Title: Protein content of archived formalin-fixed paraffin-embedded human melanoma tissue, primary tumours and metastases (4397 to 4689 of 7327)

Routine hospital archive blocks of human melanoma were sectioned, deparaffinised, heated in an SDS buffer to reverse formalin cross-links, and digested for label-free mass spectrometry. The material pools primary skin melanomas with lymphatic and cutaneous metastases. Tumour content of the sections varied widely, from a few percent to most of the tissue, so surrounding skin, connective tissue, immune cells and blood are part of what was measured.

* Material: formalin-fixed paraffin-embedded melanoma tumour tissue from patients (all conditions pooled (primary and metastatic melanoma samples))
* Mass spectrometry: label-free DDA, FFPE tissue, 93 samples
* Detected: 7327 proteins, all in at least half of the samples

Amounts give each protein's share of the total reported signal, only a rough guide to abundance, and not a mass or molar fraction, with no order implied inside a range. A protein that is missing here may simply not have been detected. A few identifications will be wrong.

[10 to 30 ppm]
* AAMP, Angio-associated migratory cell protein [Q13685]
* ABT1, Activator of basal transcription 1 [Q9ULW3]
* ACP5, Tartrate-resistant acid phosphatase type 5 [P13686]
* ACSL5, Long-chain-fatty-acid--CoA ligase 5 [Q9ULC5]
* ACTR1B, Beta-centractin [P42025]
* ACYP1, Acylphosphatase-1 [P07311]
* ACYP2, Acylphosphatase-2 [P14621]
* ADI1, Acireductone dioxygenase [Q9BV57]
* AFAP1L2, Actin filament-associated protein 1-like 2 [Q8N4X5]
* AGAP2, Arf-GAP with GTPase, ANK repeat and PH domain-containing protein 2 [Q99490]
* AGAP3, Arf-GAP with GTPase, ANK repeat and PH domain-containing protein 3 [Q96P47]
* ALG6, Dolichyl pyrophosphate Man9GlcNAc2 alpha-1,3-glucosyltransferase [Q9Y672]
* ANAPC2, Anaphase-promoting complex subunit 2 [Q9UJX6]
* ANKLE2, Ankyrin repeat and LEM domain-containing protein 2 [Q86XL3]
* AP4E1, AP-4 complex subunit epsilon-1 [Q9UPM8]
* APAF1, Apoptotic protease-activating factor 1 [O14727]
* APOBR, Apolipoprotein B receptor [Q0VD83]
* APOM, Apolipoprotein M [O95445]
* ARL6IP6, ADP-ribosylation factor-like protein 6-interacting protein 6 [Q8N6S5]
* ATE1, Arginyl-tRNA--protein transferase 1 [O95260]
* ATOX1, Copper transport protein ATOX1 [O00244]
* ATP11A, Phospholipid-transporting ATPase IH [P98196]
* ATP4A, Potassium-transporting ATPase alpha chain 1 [P20648]
* ATP6V0A2, V-type proton ATPase 116 kDa subunit a 2 [Q9Y487]
* ATP6V1F, V-type proton ATPase subunit F [Q16864]
* B3GAT3, Galactosylgalactosylxylosylprotein 3-beta-glucuronosyltransferase 3 [O94766]
* B3GLCT, Beta-1,3-glucosyltransferase [Q6Y288]
* BABAM1, BRISC and BRCA1-A complex member 1 [Q9NWV8]
* BABAM2, BRISC and BRCA1-A complex member 2 [Q9NXR7]
* BCAS2, Pre-mRNA-splicing factor SPF27 [O75934]
* BLOC1S1, Biogenesis of lysosome-related organelles complex 1 subunit 1 [P78537]
* BPNT2, Golgi-resident adenosine 3',5'-bisphosphate 3'-phosphatase [Q9NX62]
* BRCC3, Lys-63-specific deubiquitinase BRCC36 [P46736]
* BRD2, Bromodomain-containing protein 2 [P25440]
* BRK1, Protein BRICK1 [Q8WUW1]
* C1orf122, Uncharacterized protein C1orf122 [Q6ZSJ8]
* C4orf36, Uncharacterized protein C4orf36 [Q96KX1]
* CA8, Carbonic anhydrase-related protein [P35219]
* CANT1, Soluble calcium-activated nucleotidase 1 [Q8WVQ1]
* CAPS, Calcyphosin [Q13938]
* CASP3, Caspase-3 [P42574]
* CCDC13, Coiled-coil domain-containing protein 13 [Q8IYE1]
* CCDC51, Mitochondrial potassium channel [Q96ER9]
* CCDC66, Coiled-coil domain-containing protein 66 [A2RUB6]
* CCT6B, T-complex protein 1 subunit zeta-2 [Q92526]
* CD5, T-cell surface glycoprotein CD5 [P06127]
* CD53, Leukocyte surface antigen CD53 [P19397]
* CDC40, Pre-mRNA-processing factor 17 [O60508]
* CDK5RAP1, Mitochondrial tRNA methylthiotransferase CDK5RAP1 [Q96SZ6]
* CEACAM1, Cell adhesion molecule CEACAM1 [P13688]
* CELF4, CUGBP Elav-like family member 4 [Q9BZC1]
* CEMIP2, Cell surface hyaluronidase CEMIP2 [Q9UHN6]
* CEP250, Centrosome-associated protein CEP250 [Q9BV73]
* CEP78, Centrosomal protein of 78 kDa [Q5JTW2]
* CHL1, Neural cell adhesion molecule L1-like protein [O00533]
* CHLSN, Protein cholesin [Q9BRJ6]
* CHST14, Carbohydrate sulfotransferase 14 [Q8NCH0]
* CKM, Creatine kinase M-type [P06732]
* CMTR1, Cap-specific mRNA (nucleoside-2'-O-)-methyltransferase 1 [Q8N1G2]
* COG3, Conserved oligomeric Golgi complex subunit 3 [Q96JB2]
* COL17A1, Collagen alpha-1(XVII) chain [Q9UMD9]
* COL5A3, Collagen alpha-3(V) chain [P25940]
* COL6A5, Collagen alpha-5(VI) chain [A8TX70]
* COQ9, Ubiquinone biosynthesis protein COQ9, mitochondrial [O75208]
* COX7C, Cytochrome c oxidase subunit 7C, mitochondrial [P15954]
* CPM, Carboxypeptidase M [P14384]
* CPN1, Carboxypeptidase N catalytic chain [P15169]
* CRABP1, Cellular retinoic acid-binding protein 1 [P29762]
* CRELD1, Protein disulfide isomerase CRELD1 [Q96HD1]
* CTCF, Transcriptional repressor CTCF [P49711]
* CTHRC1, Collagen triple helix repeat-containing protein 1 [Q96CG8]
* CTTNBP2, Cortactin-binding protein 2 [Q8WZ74]
* CWF19L1, CWF19-like protein 1 [Q69YN2]
* CYTH3, Cytohesin-3 [O43739]
* DCAF7, DDB1- and CUL4-associated factor 7 [P61962]
* DCTD, Deoxycytidylate deaminase [P32321]
* DCTN6, Dynactin subunit 6 [O00399]
* DCUN1D1, DCN1-like protein 1 [Q96GG9]
* DIDO1, Death-inducer obliterator 1 [Q9BTC0]
* DMTN, Dematin [Q08495]
* DNM1, Dynamin-1 [Q05193]
* DNTTIP2, Deoxynucleotidyltransferase terminal-interacting protein 2 [Q5QJE6]
* DPCD, Protein DPCD [Q9BVM2]
* DPYSL4, Dihydropyrimidinase-related protein 4 [O14531]
* EXOSC3, Exosome complex component RRP40 [Q9NQT5]
* FAAH2, Fatty-acid amide hydrolase 2 [Q6GMR7]
* FAM98A, Protein FAM98A [Q8NCA5]
* FARP2, FERM, ARHGEF and pleckstrin domain-containing protein 2 [O94887]
* FBF1, Fas-binding factor 1 [Q8TES7]
* FBXO3, F-box only protein 3 [Q9UK99]
* FCGRT, IgG receptor FcRn large subunit p51 [P55899]
* FCN3, Ficolin-3 [O75636]
* FDX1, Adrenodoxin, mitochondrial [P10109]
* FGFR1, Fibroblast growth factor receptor 1 [P11362]
* FHL2, Four and a half LIM domains protein 2 [Q14192]
* FIBP, Acidic fibroblast growth factor intracellular-binding protein [O43427]
* FMC1, Protein FMC1 homolog [Q96HJ9]
* GAL3ST4, Galactose-3-O-sulfotransferase 4 [Q96RP7]
* GALNT1, Polypeptide N-acetylgalactosaminyltransferase 1 [Q10472]
* GATAD2B, Transcriptional repressor p66-beta [Q8WXI9]
* GCLM, Glutamate--cysteine ligase regulatory subunit [P48507]
* GGT1, Glutathione hydrolase 1 proenzyme [P19440]
* GLRX5, Glutaredoxin-related protein 5, mitochondrial [Q86SX6]
* GLUD2, Glutamate dehydrogenase 2, mitochondrial [P49448]
* GNB4, Guanine nucleotide-binding protein subunit beta-4 [Q9HAV0]
* GNG10, Guanine nucleotide-binding protein G(I)/G(S)/G(O) subunit gamma-10 [P50151]
* GNL2, Nucleolar GTP-binding protein 2 [Q13823]
* GSTA4, Glutathione S-transferase A4 [O15217]
* GSTT2, Glutathione S-transferase theta-2 [P0CG29]
* GTF2A2, Transcription initiation factor IIA subunit 2 [P52657]
* GTF3C2, General transcription factor 3C polypeptide 2 [Q8WUA4]
* GZMK, Granzyme K [P49863]
* HELZ2, 3'-5' exoribonuclease HELZ2 [Q9BYK8]
* HLA-DOB, HLA class II histocompatibility antigen, DO beta chain [P13765]
* HLA-DQA1, HLA class II histocompatibility antigen, DQ alpha 1 chain [P01909]
* HPR, Haptoglobin-related protein [P00739]
* HR, Lysine-specific demethylase hairless [O43593]
* HSP90AB3P, Putative heat shock protein HSP 90-beta-3 [Q58FF7]
* HSPA13, Heat shock 70 kDa protein 13 [P48723]
* IGHV2-26, Immunoglobulin heavy variable 2-26 [A0A0B4J1V2]
* IGHV3-43D, Immunoglobulin heavy variable 3-43D [P0DP04]
* IGHV3-9, Immunoglobulin heavy variable 3-9 [P01782]
* IGHV6-1, Immunoglobulin heavy variable 6-1 [A0A0B4J1U7]
* IGLV2-11, Immunoglobulin lambda variable 2-11 [P01706]
* IGLV5-45, Immunoglobulin lambda variable 5-45 [A0A087WSX0]
* IKBKG, NF-kappa-B essential modulator [Q9Y6K9]
* IKZF1, DNA-binding protein Ikaros [Q13422]
* IL1RAP, Interleukin-1 receptor accessory protein [Q9NPH3]
* IMPA2, Inositol monophosphatase 2 [O14732]
* INTS7, Integrator complex subunit 7 [Q9NVH2]
* IPO11, Importin-11 [Q9UI26]
* IRAK4, Interleukin-1 receptor-associated kinase 4 [Q9NWZ3]
* ITGA2B, Integrin alpha-IIb [P08514]
* ITGA4, Integrin alpha-4 [P13612]
* KALRN, Kalirin [O60229]
* KDSR, 3-ketodihydrosphingosine reductase [Q06136]
* KHDRBS3, KH domain-containing, RNA-binding, signal transduction-associated protein 3 [O75525]
* KIF14, Kinesin-like protein KIF14 [Q15058]
* KIF16B, Kinesin-like protein KIF16B [Q96L93]
* KIF20B, Kinesin-like protein KIF20B [Q96Q89]
* KIF5C, Kinesin heavy chain isoform 5C [O60282]
* KLC2, Kinesin light chain 2 [Q9H0B6]
* KRT74, Keratin, type II cytoskeletal 74 [Q7RTS7]
* KRT81, Keratin, type II cuticular Hb1 [Q14533]
* L3HYPDH, Trans-3-hydroxy-L-proline dehydratase [Q96EM0]
* LAMTOR3, Ragulator complex protein LAMTOR3 [Q9UHA4]
* LCK, Tyrosine-protein kinase Lck [P06239]
* LCLAT1, Lysocardiolipin acyltransferase 1 [Q6UWP7]
* LGMN, Legumain [Q99538]
* LLGL1, Lethal(2) giant larvae protein homolog 1 [Q15334]
* LORICRIN, Loricrin [P23490]
* LPXN, Leupaxin [O60711]
* LRCH3, DISP complex protein LRCH3 [Q96II8]
* LRRC57, Leucine-rich repeat-containing protein 57 [Q8N9N7]
* LTN1, E3 ubiquitin-protein ligase listerin [O94822]
* LYRM4, LYR motif-containing protein 4 [Q9HD34]
* LYSMD2, LysM and putative peptidoglycan-binding domain-containing protein 2 [Q8IV50]
* MAN2B2, Epididymis-specific alpha-mannosidase [Q9Y2E5]
* MAP1A, Microtubule-associated protein 1A [P78559]
* MAP1LC3B, Microtubule-associated protein 1 light chain 3 beta [Q9GZQ8]
* MCEMP1, Mast cell-expressed membrane protein 1 [Q8IX19]
* MED16, Mediator of RNA polymerase II transcription subunit 16 [Q9Y2X0]
* MEPCE, 7SK snRNA methylphosphate capping enzyme [Q7L2J0]
* METTL1, tRNA (guanine-N(7)-)-methyltransferase [Q9UBP6]
* MGST1, Microsomal glutathione S-transferase 1 [P10620]
* MICOS13, MICOS complex subunit MIC13 [Q5XKP0]
* MIS12, Protein MIS12 homolog [Q9H081]
* MRPL30, Large ribosomal subunit protein uL30m [Q8TCC3]
* MRPL34, Large ribosomal subunit protein bL34m [Q9BQ48]
* MRPL41, Large ribosomal subunit protein mL41 [Q8IXM3]
* MRPL48, Large ribosomal subunit protein mL48 [Q96GC5]
* MRPS11, Small ribosomal subunit protein uS11m [P82912]
* MRPS12, Small ribosomal subunit protein uS12m [O15235]
* MRPS15, Small ribosomal subunit protein uS15m [P82914]
* MT-ND4, NADH-ubiquinone oxidoreductase chain 4 [P03905]
* MVK, Mevalonate kinase [Q03426]
* MYCBP, c-Myc-binding protein [Q99417]
* MYL9, Myosin regulatory light polypeptide 9 [P24844]
* NAT1, Arylamine N-acetyltransferase 1 [P18440]
* NCAM1, Neural cell adhesion molecule 1 [P13591]
* NCK1, SH2/SH3 adapter protein NCK1 [P16333]
* NDC80, Kinetochore protein NDC80 homolog [O14777]
* NDUFAB1, Acyl carrier protein, mitochondrial [O14561]
* NDUFAF3, NADH dehydrogenase [ubiquinone] 1 alpha subcomplex assembly factor 3 [Q9BU61]
* NOP10, H/ACA ribonucleoprotein complex subunit 3 [Q9NPE3]
* NOSIP, Nitric oxide synthase-interacting protein [Q9Y314]
* NRM, Nurim [Q8IXM6]
* NT5DC1, 5'-nucleotidase domain-containing protein 1 [Q5TFE4]
* NUDT2, Bis(5'-nucleosyl)-tetraphosphatase [asymmetrical] [P50583]
* OBSL1, Obscurin-like protein 1 [O75147]
* OTUD7B, OTU domain-containing protein 7B [Q6GQQ9]
* OTULINL, Inactive ubiquitin thioesterase OTULINL [Q9NUU6]
* P3H3, Prolyl 3-hydroxylase 3 [Q8IVL6]
* PAN2, PAN2-PAN3 deadenylation complex catalytic subunit PAN2 [Q504Q3]
* PANK2, Pantothenate kinase 2, mitochondrial [Q9BZ23]
* PARP12, Protein mono-ADP-ribosyltransferase PARP12 [Q9H0J9]
* PAWR, PRKC apoptosis WT1 regulator protein [Q96IZ0]
* PHYKPL, 5-phosphohydroxy-L-lysine phospho-lyase [Q8IUZ5]
* PIN4, Peptidyl-prolyl cis-trans isomerase NIMA-interacting 4 [Q9Y237]
* PITPNM1, Membrane-associated phosphatidylinositol transfer protein 1 [O00562]
* PLCH1, 1-phosphatidylinositol 4,5-bisphosphate phosphodiesterase eta-1 [Q4KWH8]
* POFUT2, GDP-fucose protein O-fucosyltransferase 2 [Q9Y2G5]
* POGLUT1, Protein O-glucosyltransferase 1 [Q8NBL1]
* POGZ, Pogo transposable element with ZNF domain [Q7Z3K3]
* POLB, DNA polymerase beta [P06746]
* POLR2H, DNA-directed RNA polymerases I, II, and III subunit RPABC3 [P52434]
* POLR2K, DNA-directed RNA polymerases I, II, and III subunit RPABC4 [P53803]
* POLR3B, DNA-directed RNA polymerase III subunit RPC2 [Q9NW08]
* PPBP, Platelet basic protein [P02775]
* PRKG1, cGMP-dependent protein kinase 1 [Q13976]
* PRMT7, Protein arginine N-methyltransferase 7 [Q9NVM4]
* PRUNE1, Exopolyphosphatase PRUNE1 [Q86TP1]
* PSME4, Proteasome activator complex subunit 4 [Q14997]
* PXMP4, Peroxisomal membrane protein 4 [Q9Y6I8]
* QPCTL, Glutaminyl-peptide cyclotransferase-like protein [Q9NXS2]
* RAB24, Ras-related protein Rab-24 [Q969Q5]
* RAB33B, Ras-related protein Rab-33B [Q9H082]
* RABGEF1, Rab5 GDP/GTP exchange factor [Q9UJ41]
* RABL2B, Rab-like protein 2B [Q9UNT1]
* RAD23A, UV excision repair protein RAD23 homolog A [P54725]
* RARS2, Probable arginine--tRNA ligase, mitochondrial [Q5T160]
* RBCK1, RanBP-type and C3HC4-type zinc finger-containing protein 1 [Q9BYM8]
* RBP1, Retinol-binding protein 1 [P09455]
* RBP5, Retinol-binding protein 5 [P82980]
* RER1, Protein RER1 [O15258]
* RFC3, Replication factor C subunit 3 [P40938]
* RIPK3, Receptor-interacting serine/threonine-protein kinase 3 [Q9Y572]
* RNF2, E3 ubiquitin-protein ligase RING2 [Q99496]
* RPE, Ribulose-phosphate 3-epimerase [Q96AT9]
* RPS6KA1, Ribosomal protein S6 kinase alpha-1 [Q15418]
* RPTOR, Regulatory-associated protein of mTOR [Q8N122]
* RUNX3, Runt-related transcription factor 3 [Q13761]
* RWDD1, RWD domain-containing protein 1 [Q9H446]
* SAP130, Histone deacetylase complex subunit SAP130 [Q9H0E3]
* SEMA3B, Semaphorin-3B [Q13214]
* SEMA4A, Semaphorin-4A [Q9H3S1]
* SHOC2, Leucine-rich repeat protein SHOC-2 [Q9UQ13]
* SIAE, Sialate O-acetylesterase [Q9HAT2]
* SLC7A5, Large neutral amino acids transporter small subunit 1 [Q01650]
* SMARCD3, SWI/SNF-related matrix-associated actin-dependent regulator of chromatin subfamily D member 3 [Q6STE5]
* SNRPF, Small nuclear ribonucleoprotein F [P62306]
* SNX30, Sorting nexin-30 [Q5VWJ9]
* SOX10, Transcription factor SOX-10 [P56693]
* SPN, Leukosialin [P16150]
* SPRR2D, Small proline-rich protein 2D [P22532]
* SSR3, Translocon-associated protein subunit gamma [Q9UNL2]
* ST3GAL4, CMP-N-acetylneuraminate-beta-galactosamide-alpha-2,3-sialyltransferase 4 [Q11206]
* STEAP3, Metalloreductase STEAP3 [Q658P3]
* STRADA, STE20-related kinase adapter protein alpha [Q7RTN6]
* STRBP, Spermatid perinuclear RNA-binding protein [Q96SI9]
* STRN3, Striatin-3 [Q13033]
* STX16, Syntaxin-16 [O14662]
* SUDS3, Sin3 histone deacetylase corepressor complex component SDS3 [Q9H7L9]
* SUPT4H1, Transcription elongation factor SPT4 [P63272]
* SYAP1, Synapse-associated protein 1 [Q96A49]
* TCEAL3, Transcription elongation factor A protein-like 3 [Q969E4]
* TCF7, Transcription factor 7 [P36402]
* TFCP2, Alpha-globin transcription factor CP2 [Q12800]
* TGFB1I1, Transforming growth factor beta-1-induced transcript 1 protein [O43294]
* TGFBRAP1, Transforming growth factor-beta receptor-associated protein 1 [Q8WUH2]
* THOC6, THO complex subunit 6 [Q86W42]
* TIA1, Cytotoxic granule associated RNA binding protein TIA1 [P31483]
* TM9SF1, Transmembrane 9 superfamily member 1 [O15321]
* TNFSF13, Tumor necrosis factor ligand superfamily member 13 [O75888]
* TNS2, Tensin-2 [Q63HR2]
* TOMM7, Mitochondrial import receptor subunit TOM7 homolog [Q9P0U1]
* TOR1B, Torsin-1B [O14657]
* TRAM1, Translocating chain-associated membrane protein 1 [Q15629]
* TRBC1, T cell receptor beta constant 1 [P01850]
* TREX2, Three prime repair exonuclease 2 [Q9BQ50]
* TRIM3, Tripartite motif-containing protein 3 [O75382]
* TSPAN10, Tetraspanin-10 [Q9H1Z9]
* TSPAN4, Tetraspanin-4 [O14817]
* TSPYL1, Testis-specific Y-encoded-like protein 1 [Q9H0U9]
* TTC19, Tetratricopeptide repeat protein 19, mitochondrial [Q6DKK2]
* UBE2R2, Ubiquitin-conjugating enzyme E2 R2 [Q712K3]
* UBL3, Ubiquitin-like protein 3 [O95164]
* UBR5, E3 ubiquitin-protein ligase UBR5 [O95071]
* USP11, Ubiquitin carboxyl-terminal hydrolase 11 [P51784]
* UTP14A, U3 small nucleolar RNA-associated protein 14 homolog A [Q9BVJ6]
* VCAM1, Vascular cell adhesion protein 1 [P19320]
* VKORC1, Vitamin K epoxide reductase complex subunit 1 [Q9BQB6]
* VMA12, Vacuolar ATPase assembly protein VMA12 [Q8N511]
* VPS28, Vacuolar protein sorting-associated protein 28 homolog [Q9UK41]
* VPS41, Vacuolar protein sorting-associated protein 41 homolog [P49754]
* WDR4, tRNA (guanine-N(7)-)-methyltransferase non-catalytic subunit WDR4 [P57081]
* WDR75, WD repeat-containing protein 75 [Q8IWA0]
* XIRP1, Xin actin-binding repeat-containing protein 1 [Q702N8]
* XPNPEP3, Xaa-Pro aminopeptidase 3 [Q9NQH7]
* XRCC4, DNA repair protein XRCC4 [Q13426]
* ZC3HC1, Zinc finger C3HC-type protein 1 [Q86WB0]
* ZMYND8, MYND-type zinc finger-containing chromatin reader ZMYND8 [Q9ULU4]
* ZNF706, Zinc finger protein 706 [Q9Y5V0]